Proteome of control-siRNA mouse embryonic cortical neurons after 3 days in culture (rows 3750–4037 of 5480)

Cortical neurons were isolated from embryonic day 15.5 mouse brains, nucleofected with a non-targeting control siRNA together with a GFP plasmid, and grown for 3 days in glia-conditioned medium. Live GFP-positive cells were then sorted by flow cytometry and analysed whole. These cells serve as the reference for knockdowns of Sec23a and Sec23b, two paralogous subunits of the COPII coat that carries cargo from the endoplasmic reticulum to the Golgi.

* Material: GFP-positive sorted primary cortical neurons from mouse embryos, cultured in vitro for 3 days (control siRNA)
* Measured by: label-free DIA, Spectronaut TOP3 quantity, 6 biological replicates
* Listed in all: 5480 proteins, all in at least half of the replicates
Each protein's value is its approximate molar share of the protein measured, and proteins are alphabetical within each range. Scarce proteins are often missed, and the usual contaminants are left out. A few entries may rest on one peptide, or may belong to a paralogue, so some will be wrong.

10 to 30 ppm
Gene,Protein id,Description
Abcf3,Q8K268,ATP-binding cassette sub-family F member 3
Abhd11,Q8K4F5,sn-1-specific diacylglycerol lipase ABHD11
Abl2,Q4JIM5,Tyrosine-protein kinase ABL2
Acsl6,Q91WC3,Long-chain-fatty-acid--CoA ligase 6
Ada,P03958,Adenosine deaminase
Agpat4,Q8K4X7,1-acyl-sn-glycerol-3-phosphate acyltransferase delta
Arhgap17,Q3UIA2,Rho GTPase-activating protein 17
Arhgap33,Q80YF9,Rho GTPase-activating protein 33
Arhgef10,Q8C033,Rho guanine nucleotide exchange factor 10
Arl2bp,Q9D385,ADP-ribosylation factor-like protein 2-binding protein
Arnt2,Q61324,Aryl hydrocarbon receptor nuclear translocator 2
Arsb,P50429,Arylsulfatase B
Asph,Q8BSY0,Aspartyl/asparaginyl beta-hydroxylase
Atp1b2,P14231,Sodium/potassium-transporting ATPase subunit beta-2
Atp8a1,P70704,Phospholipid-transporting ATPase IA
B2m,P01887,Beta-2-microglobulin
Bad,Q61337,Bcl2-associated agonist of cell death
Bcl7b,Q921K9,B-cell CLL/lymphoma 7 protein family member B
Bcl9,Q9D219,B-cell CLL/lymphoma 9 protein
Bod1,Q5SQY2,Biorientation of chromosomes in cell division protein 1
Brd9,Q3UQU0,Bromodomain-containing protein 9
Brix1,Q9DCA5,Ribosome biogenesis protein BRX1 homolog
Camk4,P08414,Calcium/calmodulin-dependent protein kinase type IV
Capns1,O88456,Calpain small subunit 1
Cbfa2t2,O70374,Protein CBFA2T2
Ccdc51,Q3URS9,Mitochondrial potassium channel
Ccdc97,Q9DBT3,Coiled-coil domain-containing protein 97
Ccnh,Q61458,Cyclin-H
Cd1d1,P11609,Antigen-presenting glycoprotein CD1d1
Cdc34,Q8CFI2,Ubiquitin-conjugating enzyme E2 R1
Cdk19,Q8BWD8,Cyclin-dependent kinase 19
Cebpz,P53569,CCAAT/enhancer-binding protein zeta
Chaf1b,Q9D0N7,Chromatin assembly factor 1 subunit B
Chm,Q9QXG2,Rab proteins geranylgeranyltransferase component A 1
Clasrp,Q8CFC7,CLK4-associating serine/arginine rich protein
Clip3,B9EHT4,CAP-Gly domain-containing linker protein 3
Clptm1l,Q8BXA5,Lipid scramblase CLPTM1L
Cnot7,Q60809,CCR4-NOT transcription complex subunit 7
Cog4,Q8R1U1,Conserved oligomeric Golgi complex subunit 4
Cog7,Q3UM29,Conserved oligomeric Golgi complex subunit 7
Cog8,Q9JJA2,Conserved oligomeric Golgi complex subunit 8
Col14a1,Q80X19,Collagen alpha-1(XIV) chain
Commd9,Q8K2Q0,COMM domain-containing protein 9
Coq6,Q8R1S0,"Ubiquinone biosynthesis monooxygenase COQ6, mitochondrial"
Cox15,Q8BJ03,Heme A synthase COX15
Cpd,O89001,Carboxypeptidase D
Cpe,Q00493,Carboxypeptidase E
Cpeb4,Q7TN98,Cytoplasmic polyadenylation element-binding protein 4
Cplx1,P63040,Complexin-1
Crym,O54983,Ketimine reductase mu-crystallin
Cuedc1,Q8R3V6,CUE domain-containing protein 1
Dbndd1,Q9CZ00,Dysbindin domain-containing protein 1
Dcaf5,Q80T85,DDB1- and CUL4-associated factor 5
Dcp1a,Q91YD3,mRNA-decapping enzyme 1A
Ddx20,Q9JJY4,Probable ATP-dependent RNA helicase DDX20
Ddx24,Q9ESV0,ATP-dependent RNA helicase DDX24
Dhx8,A2A4P0,ATP-dependent RNA helicase DHX8
Dnaaf10,Q8BGF3,Dynein axonemal assembly factor 10
Dnajb6,O54946,DnaJ homolog subfamily B member 6
Dtd1,Q9DD18,D-aminoacyl-tRNA deacylase 1
Dtna,Q9D2N4,Dystrobrevin alpha
Ehbp1,Q69ZW3,EH domain-binding protein 1
Ehd2,Q8BH64,EH domain-containing protein 2
Eif1ax,Q8BMJ3,"Eukaryotic translation initiation factor 1A, X-chromosomal"
Elmo2,Q8BHL5,Engulfment and cell motility protein 2
Ephx1,Q9D379,Epoxide hydrolase 1
Eps15,P42567,Epidermal growth factor receptor substrate 15
Erg28,Q9ERY9,Ergosterol biosynthetic protein 28 homolog
Erlec1,Q8VEH8,Endoplasmic reticulum lectin 1
Exosc3,Q7TQK4,Exosome complex component RRP40
Ezh2,Q61188,Histone-lysine N-methyltransferase EZH2
Fam193b,Q3U2K0,Protein FAM193B
Fcho2,Q3UQN2,F-BAR domain only protein 2
Fdx2,Q9CPW2,"Ferredoxin-2, mitochondrial"
Fdxr,Q61578,"NADPH:adrenodoxin oxidoreductase, mitochondrial"
Fech,P22315,"Ferrochelatase, mitochondrial"
Ferry3,Q91YN0,FERRY endosomal RAB5 effector complex subunit 3
Fhip2a,Q8CDM8,FHF complex subunit HOOK interacting protein 2A
Fhl3,Q9R059,Four and a half LIM domains protein 3
Foxj3,Q8BUR3,Forkhead box protein J3
Fra10ac1,Q8BP78,Protein FRA10AC1 homolog
Gamt,O35969,Guanidinoacetate N-methyltransferase
Gdap2,Q9DBL2,Ganglioside-induced differentiation-associated protein 2
Glcci1,Q8K3I9,Glucocorticoid-induced transcript 1 protein
Glmn,Q8BZM1,Glomulin
Gmeb1,Q9JL60,Glucocorticoid modulatory element-binding protein 1
Gmeb2,P58929,Glucocorticoid modulatory element-binding protein 2
Gne,Q91WG8,Bifunctional UDP-N-acetylglucosamine 2-epimerase/N-acetylmannosamine kinase
Gng10,Q9CXP8,Guanine nucleotide-binding protein G(I)/G(S)/G(O) subunit gamma-10
Golga1,Q9CW79,Golgin subfamily A member 1
Golm1,Q91XA2,Golgi membrane protein 1
Golt1b,Q9CR60,Vesicle transport protein GOT1B
Gpat4,Q8K2C8,Glycerol-3-phosphate acyltransferase 4
Gpcpd1,Q8C0L9,Glycerophosphocholine phosphodiesterase GPCPD1
Gpx4,O70325,Phospholipid hydroperoxide glutathione peroxidase GPX4
Gramd1a,Q8VEF1,Protein Aster-A
Grpel2,O88396,"GrpE protein homolog 2, mitochondrial"
Grwd1,Q810D6,Glutamate-rich WD repeat-containing protein 1
Hax1,O35387,HCLS1-associated protein X-1
Hdac8,Q8VH37,Histone deacetylase 8
Heatr5b,Q8C547,HEAT repeat-containing protein 5B
Hectd3,Q3U487,E3 ubiquitin-protein ligase HECTD3
Hgh1,Q8C3I8,Protein HGH1 homolog
Hscb,Q8K3A0,Iron-sulfur cluster co-chaperone protein HscB
Htra2,Q9JIY5,"Serine protease HTRA2, mitochondrial"
Ids,Q08890,Iduronate 2-sulfatase
Ift25,Q9D6H2,Intraflagellar transport protein 25 homolog
Iglon5,Q8HW98,IgLON family member 5
Impact,O55091,Protein IMPACT
Impdh1,P50096,Inosine-5'-monophosphate dehydrogenase 1
Ints1,Q6P4S8,Integrator complex subunit 1
Ints10,Q8K2A7,Integrator complex subunit 10
Ints11,Q9CWS4,Integrator complex subunit 11
Ints3,Q7TPD0,Integrator complex subunit 3
Ints9,Q8K114,Integrator complex subunit 9
Irf3,P70671,Interferon regulatory factor 3
Iscu,Q9D7P6,Iron-sulfur cluster assembly enzyme ISCU
Itfg1,Q99KW9,T-cell immunomodulatory protein
Jund,P15066,Transcription factor JunD
Kat5,Q8CHK4,Histone acetyltransferase KAT5
Kct2,Q8K201,Keratinocyte-associated transmembrane protein 2
Kctd15,Q8K0E1,BTB/POZ domain-containing protein KCTD15
Kdm1b,Q8CIG3,Lysine-specific histone demethylase 1B
Kiaa0319l,Q8K135,Dyslexia-associated protein KIAA0319-like protein
Kifap3,P70188,Kinesin-associated protein 3
Kifbp,Q6ZPU9,KIF-binding protein
Kmt2a,P55200,Histone-lysine N-methyltransferase 2A
Kri1,Q8VDQ9,Protein KRI1 homolog
Lats1,Q8BYR2,Serine/threonine-protein kinase LATS1
Lrrc20,Q8CI70,Leucine-rich repeat-containing protein 20
Map9,Q3TRR0,Microtubule-associated protein 9
Marchf5,Q3KNM2,E3 ubiquitin-protein ligase MARCHF5
Mavs,Q8VCF0,Mitochondrial antiviral-signaling protein
Mcl1,P97287,Induced myeloid leukemia cell differentiation protein Mcl-1 homolog
Med10,Q9CXU0,Mediator of RNA polymerase II transcription subunit 10
Med14,A2ABV5,Mediator of RNA polymerase II transcription subunit 14
Med15,Q924H2,Mediator of RNA polymerase II transcription subunit 15
Mest,Q07646,Mesoderm-specific transcript protein
Mettl16,Q9CQG2,RNA N(6)-adenosine-methyltransferase METTL16
Mettl26,Q9DCS2,Methyltransferase-like 26
Mical3,Q8CJ19,[F-actin]-monooxygenase MICAL3
Mipep,A6H611,Mitochondrial intermediate peptidase
Mllt11,P97783,Protein AF1q
Mlst8,Q9DCJ1,Target of rapamycin complex subunit LST8
Morf4l1,P60762,Mortality factor 4-like protein 1
Mpnd,Q3TV65,MPN domain-containing protein
Mrpl23,O35972,Large ribosomal subunit protein uL23m
Mrpl32,Q9DCI9,Large ribosomal subunit protein bL32m
Mrps10,Q80ZK0,Small ribosomal subunit protein uS10m
Mrps11,Q9DCA2,Small ribosomal subunit protein uS11m
Mrps34,Q9JIK9,Small ribosomal subunit protein mS34
Mrps6,P58064,Small ribosomal subunit protein bS6m
Msantd2,Q6NZR2,Myb/SANT-like DNA-binding domain-containing protein 2
Msl1,Q6PDM1,Male-specific lethal 1 homolog
Mt3,P28184,Metallothionein-3
Mtf2,Q02395,Metal-response element-binding transcription factor 2
Mtmr2,Q9Z2D1,"Phosphatidylinositol-3,5-bisphosphate 3-phosphatase MTMR2"
Ncor1,Q60974,Nuclear receptor corepressor 1
Nfya,P23708,Nuclear transcription factor Y subunit alpha
Nmd3,Q99L48,60S ribosomal export protein NMD3
Nme7,Q9QXL8,Nucleoside diphosphate kinase homolog 7
Nsa2,Q9CR47,Ribosome biogenesis protein NSA2 homolog
Nsrp1,Q5NCR9,Nuclear speckle splicing regulatory protein 1
Nub1,P54729,NEDD8 ultimate buster 1
Nucb2,P81117,Nucleobindin-2
Pank1,Q8K4K6,Pantothenate kinase 1
Pcyt1b,Q811Q9,Choline-phosphate cytidylyltransferase B
Pdk1,Q8BFP9,"[Pyruvate dehydrogenase (acetyl-transferring)] kinase isozyme 1, mitochondrial"
Pdrg1,P59048,p53 and DNA damage-regulated protein 1
Pex16,Q91XC9,Peroxisomal membrane protein PEX16
Pex39,Q9D727,Peroxisomal biogenesis factor 39
Pgpep1,Q9ESW8,Pyroglutamyl-peptidase 1
Phrf1,A6H619,PHD and RING finger domain-containing protein 1
Pip4k2c,Q91XU3,Phosphatidylinositol 5-phosphate 4-kinase type-2 gamma
Pkn2,Q8BWW9,Serine/threonine-protein kinase N2
Podxl,Q9R0M4,Podocalyxin
Poglut2,Q9JHP7,Protein O-glucosyltransferase 2
Pole4,Q9CQ36,DNA polymerase epsilon subunit 4
Pomp,Q9CQT5,Proteasome maturation protein
Ppip5k2,Q6ZQB6,Inositol hexakisphosphate and diphosphoinositol-pentakisphosphate kinase 2
Ppp2cb,P62715,Serine/threonine-protein phosphatase 2A catalytic subunit beta isoform
Ppp2r1b,Q7TNP2,Serine/threonine-protein phosphatase 2A 65 kDa regulatory subunit A beta isoform
Prkaca,P05132,cAMP-dependent protein kinase catalytic subunit alpha
Prkci,Q62074,Protein kinase C iota type
Prkx,Q922R0,cAMP-dependent protein kinase catalytic subunit PRKX
Prpf38a,Q4FK66,Pre-mRNA-splicing factor 38A
Prpf39,Q8K2Z2,Pre-mRNA-processing factor 39
Prpsap1,Q9D0M1,Phosphoribosyl pyrophosphate synthase-associated protein 1
Psd2,Q6P1I6,PH and SEC7 domain-containing protein 2
Ptgr3,Q8BGC4,Prostaglandin reductase-3
Ptpn5,P54830,Tyrosine-protein phosphatase non-receptor type 5
Qtrt1,Q9JMA2,Queuine tRNA-ribosyltransferase catalytic subunit 1
R3hdm2,Q80TM6,R3H domain-containing protein 2
Rab33b,O35963,Ras-related protein Rab-33B
Rab8a,P55258,Ras-related protein Rab-8A
Rabgap1l,A6H6A9,Rab GTPase-activating protein 1-like
Rad50,P70388,DNA repair protein RAD50
Raf1,Q99N57,RAF proto-oncogene serine/threonine-protein kinase
Ranbp6,Q8BIV3,Ran-binding protein 6
Rap2b,P61226,Ras-related protein Rap-2b
Rbm12b2,Q66JV4,RNA-binding protein 12B-B
Rbm28,Q8CGC6,RNA-binding protein 28
Rc3h2,P0C090,Roquin-2
Rere,Q80TZ9,Arginine-glutamic acid dipeptide repeats protein
Rfx1,P48377,MHC class II regulatory factor RFX1
Rhot2,Q8JZN7,Mitochondrial Rho GTPase 2
Rnf220,Q6PDX6,E3 ubiquitin-protein ligase Rnf220
Rogdi,Q3TDK6,Protein rogdi homolog
Rptor,Q8K4Q0,Regulatory-associated protein of mTOR
Rrp36,Q3UFY0,Ribosomal RNA processing protein 36 homolog
Rufy1,Q8BIJ7,RUN and FYVE domain-containing protein 1
Samd1,D3YXK1,Sterile alpha motif domain-containing protein 1
Sbk1,Q8QZX0,Serine/threonine-protein kinase SBK1
Scrn2,Q8VCA8,Secernin-2
Sdf4,Q61112,45 kDa calcium-binding protein
Setd3,Q91WC0,Actin-histidine N-methyltransferase
Setdb1,O88974,Histone-lysine N-methyltransferase SETDB1
Sh2b1,Q91ZM2,SH2B adapter protein 1
Shroom2,A2ALU4,Protein Shroom2
Slc16a1,P53986,Monocarboxylate transporter 1
Slc25a13,Q9QXX4,"Electrogenic aspartate/glutamate antiporter SLC25A13, mitochondrial"
Slc35e1,Q8CD26,Solute carrier family 35 member E1
Slc38a10,Q5I012,Solute carrier family 38 member 10
Slc39a10,Q6P5F6,Zinc transporter ZIP10
Slc7a1,Q09143,High affinity cationic amino acid transporter 1
Smc5,Q8CG46,Structural maintenance of chromosomes protein 5
Snupn,Q80W37,Snurportin-1
Sord,Q64442,Sorbitol dehydrogenase
Sort1,Q6PHU5,Sortilin
Sp1,O89090,Transcription factor Sp1
Srgap1,Q91Z69,SLIT-ROBO Rho GTPase-activating protein 1
Srpra,Q9DBG7,Signal recognition particle receptor subunit alpha
Stxbp5,Q8K400,Syntaxin-binding protein 5
Stxbp6,Q8R3T5,Syntaxin-binding protein 6
Svop,Q8BFT9,Synaptic vesicle 2-related protein
Syt1,P46096,Synaptotagmin-1
Tab2,Q99K90,TGF-beta-activated kinase 1 and MAP3K7-binding protein 2
Tada1,Q99LM9,Transcriptional adapter 1
Tada3,Q8R0L9,Transcriptional adapter 3
Tarbp2,P97473,RISC-loading complex subunit TARBP2
Tax1bp1,Q3UKC1,Tax1-binding protein 1 homolog
Tbc1d24,Q3UUG6,TBC1 domain family member 24
Tbl1xr1,Q8BHJ5,F-box-like/WD repeat-containing protein TBL1XR1
Tenm2,Q9WTS5,Teneurin-2
Timm29,Q8BGX2,Mitochondrial import inner membrane translocase subunit Tim29
Tlk2,O55047,Serine/threonine-protein kinase tousled-like 2
Tmem63b,Q3TWI9,Mechanosensitive cation channel TMEM63B
Tmem87a,Q8BXN9,Transmembrane protein 87A
Tmem9b,Q9JJR8,Transmembrane protein 9B
Tor1a,Q9ER39,Torsin-1A
Tp53bp2,Q8CG79,Apoptosis-stimulating of p53 protein 2
Tpx2,A2APB8,Targeting protein for Xklp2
Trim46,Q7TNM2,Tripartite motif-containing protein 46
Trip4,Q9QXN3,Activating signal cointegrator 1
Trmt5,Q9D0C4,tRNA (guanine(37)-N(1))-methyltransferase
Trmu,Q9DAT5,Mitochondrial tRNA-specific 2-thiouridylase 1
Tsc1,Q9EP53,Hamartin
Ttc4,Q8R3H9,Tetratricopeptide repeat protein 4
Ttl,P38585,Tubulin--tyrosine ligase
Tuba4a,P68368,Tubulin alpha-4A chain
Tubg1,P83887,Tubulin gamma-1 chain
Txn2,P97493,"Thioredoxin, mitochondrial"
Tyms,P07607,Thymidylate synthase
Ube2b,P63147,Ubiquitin-conjugating enzyme E2 B
Ube2q1,Q7TSS2,Ubiquitin-conjugating enzyme E2 Q1
Ubr5,Q80TP3,E3 ubiquitin-protein ligase UBR5
Ubxn6,Q99PL6,UBX domain-containing protein 6
Uprt,B1AVZ0,Uracil phosphoribosyltransferase homolog
Use1,Q9CQ56,Vesicle transport protein USE1
Usp30,Q3UN04,Ubiquitin carboxyl-terminal hydrolase 30
Usp8,Q80U87,Ubiquitin carboxyl-terminal hydrolase 8
Utp6,Q8VCY6,U3 small nucleolar RNA-associated protein 6 homolog
Vangl2,Q91ZD4,Vang-like protein 2
Vwa5a,Q99KC8,von Willebrand factor A domain-containing protein 5A
Wdr11,Q8K1X1,WD repeat-containing protein 11
Wdr91,Q7TMQ7,WD repeat-containing protein 91
Ythdc2,B2RR83,3'-5' RNA helicase YTHDC2
Zdbf2,Q5SS00,DBF4-type zinc finger-containing protein 2 homolog
Zeb1,Q64318,Zinc finger E-box-binding homeobox 1
Zfp37,P17141,Zinc finger protein 37
Zfp62,Q8C827,Zinc finger protein 62
Zfta,Q4VA45,Zinc finger translocation-associated protein
Zkscan1,Q8BGS3,Zinc finger protein with KRAB and SCAN domains 1
Zkscan3,Q91VW9,Zinc finger protein with KRAB and SCAN domains 3
Znf22,Q9ERU3,Zinc finger protein 22
Znf414,Q9DCK4,Zinc finger protein 414
Znf740,Q6NZQ6,Zinc finger protein 740
Zng1,Q8VEH6,Zinc-regulated GTPase metalloprotein activator 1